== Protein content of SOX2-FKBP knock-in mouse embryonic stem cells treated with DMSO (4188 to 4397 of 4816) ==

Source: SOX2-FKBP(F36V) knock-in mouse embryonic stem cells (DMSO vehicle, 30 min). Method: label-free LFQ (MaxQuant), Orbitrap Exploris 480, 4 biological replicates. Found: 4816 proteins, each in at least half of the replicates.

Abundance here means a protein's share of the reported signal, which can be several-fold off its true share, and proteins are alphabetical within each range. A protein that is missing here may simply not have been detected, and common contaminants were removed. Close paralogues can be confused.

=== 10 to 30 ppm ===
gene,accession,description
Abcd4,O89016,Lysosomal cobalamin transporter ABCD4
Actr10,Q9QZB7,Actin-related protein 10
Actr5,Q80US4,Actin-related protein 5
Adam10,O35598,Disintegrin and metalloproteinase domain-containing protein 10
Adam19,O35674,Disintegrin and metalloproteinase domain-containing protein 19
Aff4,Q9ESC8,AF4/FMR2 family member 4
Aftph,Q80WT5,Aftiphilin
Agfg2,Q80WC7,Arf-GAP domain and FG repeat-containing protein 2
Ago1/Ago3,Q8CJG1,Protein argonaute-1
Alg5,Q9DB25,Dolichyl-phosphate beta-glucosyltransferase
Ankrd49,Q8VE42,Ankyrin repeat domain-containing protein 49
Anxa2,P07356,Annexin A2
Ap3b2,Q9JME5,AP-3 complex subunit beta-2
Arfgef1,G3X9K3,Brefeldin A-inhibited guanine nucleotide-exchange protein 1
Arid4b,A2CG63,AT-rich interactive domain-containing protein 4B
Arl6,O88848,ADP-ribosylation factor-like protein 6
Arl6ip4,Q9JM93,ADP-ribosylation factor-like protein 6-interacting protein 4
Atg2a,Q6P4T0,Autophagy-related protein 2 homolog A
Atg2b,Q80XK6,Autophagy-related protein 2 homolog B
Atp2c1,Q80XR2,Calcium-transporting ATPase type 2C member 1
Atp7a,Q64430,Copper-transporting ATPase 1
Bag5,Q8CI32,BAG family molecular chaperone regulator 5
Banp,Q8VBU8,Protein BANP
Baz2b,A2AUY4,Bromodomain adjacent to zinc finger domain protein 2B
Bcl10,Q9Z0H7,B-cell lymphoma/leukemia 10
Birc5,O70201,Baculoviral IAP repeat-containing protein 5
Bpnt2,Q80V26,"Golgi-resident adenosine 3',5'-bisphosphate 3'-phosphatase"
Brat1,Q8C3R1,Integrator complex assembly factor BRAT1
Camlg,P49070,Guided entry of tail-anchored proteins factor CAMLG
Camsap1,A2AHC3,Calmodulin-regulated spectrin-associated protein 1
Ccdc117,Q6PB51,Coiled-coil domain-containing protein 117
Ccdc160,Q3UYG1,Coiled-coil domain-containing protein 160
Ccdc85c,E9Q6B2,Coiled-coil domain-containing protein 85C
Cdk5rap3,Q99LM2,CDK5 regulatory subunit-associated protein 3
Cecr2,E9Q2Z1,Chromatin remodeling regulator CECR2
Cep57,Q8CEE0,Centrosomal protein of 57 kDa
Chka,O54804,Choline kinase alpha
Chm,Q9QXG2,Rab proteins geranylgeranyltransferase component A 1
Clcc1,Q99LI2,Chloride channel CLIC-like protein 1
Cnnm2,Q3TWN3,Metal transporter CNNM2
Cog8,Q9JJA2,Conserved oligomeric Golgi complex subunit 8
Commd10,Q8JZY2,COMM domain-containing protein 10
Commd7,Q8BG94,COMM domain-containing protein 7
Cxadr,P97792,Coxsackievirus and adenovirus receptor homolog
Dcun1d3,Q8K0V2,DCN1-like protein 3
Ddx11,Q6AXC6,ATP-dependent DNA helicase DDX11
Ddx55,Q6ZPL9,ATP-dependent RNA helicase DDX55
Dennd6a,Q8BH65,Protein DENND6A
Dgat1,Q9Z2A7,Diacylglycerol O-acyltransferase 1
Dhrs13,Q5SS80,Dehydrogenase/reductase SDR family member 13
Dnajc1,Q61712,DnaJ homolog subfamily C member 1
Dock11,A2AF47,Dedicator of cytokinesis protein 11
Dtnb,O70585,Dystrobrevin beta
Epm2aip1,Q8VEH5,EPM2A-interacting protein 1
Epn1,Q80VP1,Epsin-1
Ercc3,P49135,General transcription and DNA repair factor IIH helicase/translocase subunit XPB
Ercc4,Q9QZD4,DNA repair endonuclease XPF
Espl1,P60330,Separin
Etv6,P97360,Transcription factor ETV6
Evi5,P97366,Ecotropic viral integration site 5 protein
Fam193a,Q8CGI1,Protein FAM193A
Fbxl20,Q9CZV8,F-box/LRR-repeat protein 20
Fbxo28,Q8BIG4,F-box only protein 28
Fhip1b,Q3U2I3,FHF complex subunit HOOK-interacting protein 1B
Fignl1,Q8BPY9,Fidgetin-like protein 1
Flad1,Q8R123,FAD synthase
Flcn,Q8QZS3,Folliculin
Fndc3a,Q8BX90,Fibronectin type-III domain-containing protein 3A
Fyttd1,Q91Z49,UAP56-interacting factor
Gcc1,Q9D4H2,GRIP and coiled-coil domain-containing protein 1
Gde1,Q9JL56,Glycerophosphodiester phosphodiesterase 1
Git2,Q9JLQ2,ARF GTPase-activating protein GIT2
Gkap1,Q9JMB0,G kinase-anchoring protein 1
Glmn,Q8BZM1,Glomulin
Gmnn,O88513,Geminin
Gpc4,P51655,Glypican-4
Gps2,Q921N8,G protein pathway suppressor 2
Gtf2h1,Q9DBA9,General transcription factor IIH subunit 1
H6pd,Q8CFX1,GDH/6PGL endoplasmic bifunctional protein
Hars2,Q99KK9,"Histidine--tRNA ligase, mitochondrial"
Hint2,Q9D0S9,Adenosine 5'-monophosphoramidase HINT2
Hmces,Q8R1M0,Abasic site processing protein HMCES
Hmg20b,Q9Z104,SWI/SNF-related matrix-associated actin-dependent regulator of chromatin subfamily E member 1-related
Hmgcr,Q01237,3-hydroxy-3-methylglutaryl-coenzyme A reductase
Hpdl,Q8K248,4-hydroxyphenylpyruvate dioxygenase-like protein
Hsdl1,Q8BTX9,Inactive hydroxysteroid dehydrogenase-like protein 1
Htt,P42859,Huntingtin
Itpka,Q8R071,Inositol-trisphosphate 3-kinase A
Jade3,Q6IE82,Protein Jade-3
Jak3,Q62137,Tyrosine-protein kinase JAK3
Kif3a,P28741,Kinesin-like protein KIF3A
Kin,Q8K339,DNA/RNA-binding protein KIN17
Klf2,Q60843,Krueppel-like factor 2
Klf4,Q60793,Krueppel-like factor 4
L2hgdh,Q91YP0,"L-2-hydroxyglutarate dehydrogenase, mitochondrial"
Lancl2,Q9JJK2,LanC-like protein 2
Ldb1,P70662,LIM domain-binding protein 1
Ldhc,P00342,L-lactate dehydrogenase C chain
Map7d1,A2AJI0,MAP7 domain-containing protein 1
Mdk,P12025,Midkine
Mdm4,O35618,Protein Mdm4
Mettl6,Q8BVH9,tRNA N(3)-cytidine methyltransferase METTL6
Mier1,Q5UAK0,Mesoderm induction early response protein 1
Mier3,Q3UHF3,Mesoderm induction early response protein 3
Mkln1,O89050,Muskelin
Mmtag2,Q99LX5,Multiple myeloma tumor-associated protein 2 homolog
Mob2,Q8VI63,MOB kinase activator 2
Mospd2,Q9CWP6,Motile sperm domain-containing protein 2
Mrpl32,Q9DCI9,Large ribosomal subunit protein bL32m
Mrpl39,Q9JKF7,Large ribosomal subunit protein mL39
Mrpl57,Q9CQF8,Large ribosomal subunit protein mL63
Myorg,Q69ZQ1,Myogenesis-regulating glycosidase
N4bp2l2,Q8JZS6,NEDD4-binding protein 2-like 2
Nde1,Q9CZA6,Nuclear distribution protein nudE homolog 1
Nf2,P46662,Merlin
Nfrkb,Q6PIJ4,Nuclear factor related to kappa-B-binding protein
Nherf2,Q9JHL1,Na(+)/H(+) exchange regulatory cofactor NHE-RF2
Nit1,Q8VDK1,Deaminated glutathione amidase
Nktr,P30415,NK-tumor recognition protein
Nmnat1,Q9EPA7,Nicotinamide/nicotinic acid mononucleotide adenylyltransferase 1
Npat,Q8BMA5,Protein NPAT
Nr5a2,P45448,Nuclear receptor subfamily 5 group A member 2
Nrde2,Q80XC6,Nuclear exosome regulator NRDE2
Nubpl,Q9CWD8,Iron-sulfur cluster transfer protein NUBPL
Nxt1/Nxt2,Q9QZV9,NTF2-related export protein 1
Ocrl,Q6NVF0,Inositol polyphosphate 5-phosphatase OCRL
Os9,Q8K2C7,Protein OS-9
Otud7b,B2RUR8,OTU domain-containing protein 7B
Palld,Q9ET54,Palladin
Pan3,Q640Q5,PAN2-PAN3 deadenylation complex subunit Pan3
Pard3,Q99NH2,Partitioning defective 3 homolog
Pdpk1,Q9Z2A0,3-phosphoinositide-dependent protein kinase 1
Pdxp,P60487,Chronophin
Pex1,Q5BL07,Peroxisomal ATPase PEX1
Phf10,Q9D8M7,PHD finger protein 10
Phf20,Q8BLG0,PHD finger protein 20
Phf8,Q80TJ7,Histone lysine demethylase PHF8
Phrf1,A6H619,PHD and RING finger domain-containing protein 1
Pi4k2a,Q2TBE6,Phosphatidylinositol 4-kinase type 2-alpha
Pip5k1a,P70182,Phosphatidylinositol 4-phosphate 5-kinase type-1 alpha
Pla2g15,Q8VEB4,Lysosomal phospholipase A and acyltransferase
Pla2g6,P97819,85/88 kDa calcium-independent phospholipase A2
Polrmt,Q8BKF1,"DNA-directed RNA polymerase, mitochondrial"
Ppfia2,Q8BSS9,Liprin-alpha-2
Prmt9,Q3U3W5,Protein arginine N-methyltransferase 9
Proser1,Q5PRE5,Proline and serine-rich protein 1
Prr12,E9PYL2,Proline-rich protein 12
Rab11fip5,Q8R361,Rab11 family-interacting protein 5
Rabl6,Q5U3K5,Rab-like protein 6
Ralgapb,Q8BQZ4,Ral GTPase-activating protein subunit beta
Rap1a,P62835,Ras-related protein Rap-1A
Reep6,Q9JM62,Receptor expression-enhancing protein 6
Rela,Q04207,Transcription factor p65
Rhot1,Q8BG51,Mitochondrial Rho GTPase 1
Ric8b,Q80XE1,Chaperone Ric-8B
Rictor,Q6QI06,Rapamycin-insensitive companion of mTOR
Rmi1,Q9D4G9,RecQ-mediated genome instability protein 1
Rnf126,Q91YL2,E3 ubiquitin-protein ligase RNF126
Rnf25,Q9QZR0,E3 ubiquitin-protein ligase RNF25
Rnf31,Q924T7,E3 ubiquitin-protein ligase RNF31
Rufy3,Q9D394,Protein RUFY3
Samd1,D3YXK1,Sterile alpha motif domain-containing protein 1
Scrn2,Q8VCA8,Secernin-2
Sgo1,Q9CXH7,Shugoshin 1
Shq1,Q7TMX5,Protein SHQ1 homolog
Sirt6,P59941,NAD-dependent protein deacylase sirtuin-6
Slain2,Q8CI08,SLAIN motif-containing protein 2
Slc20a2,Q80UP8,Sodium-dependent phosphate transporter 2
Slc25a17,O70579,Peroxisomal membrane protein PMP34
Slc30a1,Q60738,Proton-coupled zinc antiporter SLC30A1
Slc35e1,Q8CD26,Solute carrier family 35 member E1
Slc4a7,Q8BTY2,Sodium bicarbonate cotransporter 3
Smarcal1,Q8BJL0,SWI/SNF-related matrix-associated actin-dependent regulator of chromatin subfamily A-like protein 1
Snx30,Q8CE50,Sorting nexin-30
Snx9,Q91VH2,Sorting nexin-9
Spag5,Q7TME2,Sperm-associated antigen 5
Spag9,Q58A65,C-Jun-amino-terminal kinase-interacting protein 4
Spen,Q62504,Msx2-interacting protein
Spint1,Q9R097,Kunitz-type protease inhibitor 1
Sri,Q6P069,Sorcin
Stard3nl,Q9DCI3,STARD3 N-terminal-like protein
Stat1,P42225,Signal transducer and activator of transcription 1
Supt7l,Q9CZV5,STAGA complex 65 subunit gamma
Synj1,Q8CHC4,Synaptojanin-1
Tacc1,Q6Y685,Transforming acidic coiled-coil-containing protein 1
Tango6,Q8C3S2,Transport and Golgi organization protein 6 homolog
Taok2,Q6ZQ29,Serine/threonine-protein kinase TAO2
Tatdn1,Q6P8M1,Deoxyribonuclease TATDN1
Tax1bp1,Q3UKC1,Tax1-binding protein 1 homolog
Tdrd12,Q9CWU0,Putative ATP-dependent RNA helicase TDRD12
Tecpr1,Q80VP0,Tectonin beta-propeller repeat-containing protein 1
Tex264,E9Q137,Testis-expressed protein 264 homolog
Tmem131,O70472,Transmembrane protein 131
Tmf1,B9EKI3,TATA element modulatory factor
Tnrc6b,Q8BKI2,Trinucleotide repeat-containing gene 6B protein
Tp53,P02340,Cellular tumor antigen p53
Traf6,P70196,TNF receptor-associated factor 6
Trip4,Q9QXN3,Activating signal cointegrator 1
Ubr1,O70481,E3 ubiquitin-protein ligase UBR1
Uimc1,Q5U5Q9,BRCA1-A complex subunit RAP80
Unk,Q8BL48,RING finger protein unkempt homolog
Vps18,Q8R307,Vacuolar protein sorting-associated protein 18 homolog
Vps50,Q8CI71,Syndetin
Wdr37,Q8CBE3,WD repeat-containing protein 37
Wfs1,P56695,Wolframin
Yif1a,Q91XB7,Protein YIF1A
Ypel5,P62700,Protein yippee-like 5
Zdbf2,Q5SS00,DBF4-type zinc finger-containing protein 2 homolog
Znf346,Q9R0B7,Zinc finger protein 346
Znf740,Q6NZQ6,Zinc finger protein 740